== Oryza sativa ribose-5-phosphate isomerase (Os04g0306400) ==

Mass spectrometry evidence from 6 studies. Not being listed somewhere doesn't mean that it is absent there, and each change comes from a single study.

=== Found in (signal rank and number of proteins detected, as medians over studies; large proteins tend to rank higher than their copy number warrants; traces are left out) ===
  cultured cells: #600 of 1900 (1 study)
  leaf: #2700 of 7500 (3 studies, 1300 to 3400)
  shoot: #2700 of 4300 (1 study)
  seedling: #2700 of 4200 (1 study)
  shoot (Oryza sativa with Rhizoctonia solani): #2800 of 4300 (1 study)
  seed: #3600 of 6000 (1 study)

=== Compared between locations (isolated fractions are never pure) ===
  Oryza sativa; seed vs leaf: 4.2x lower (n=3)